# Esd, S-formylglutathione hydrolase in Cricetulus griseus [G3I3W4]

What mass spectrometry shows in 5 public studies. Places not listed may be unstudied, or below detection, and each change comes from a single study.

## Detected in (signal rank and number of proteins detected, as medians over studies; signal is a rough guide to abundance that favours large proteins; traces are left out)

- CHO-K1 cells  rank 460 of 3000 (5 studies, 90 to 540)
- CHO-K1GS cells  rank 1900 of 4700 (1 study)

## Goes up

- stationary phase (168 h) vs exponential growth phase (96 h) [non-antibody-producing CHO-K1GS cells grown in shake-flask culture]: 1.6× (n=4)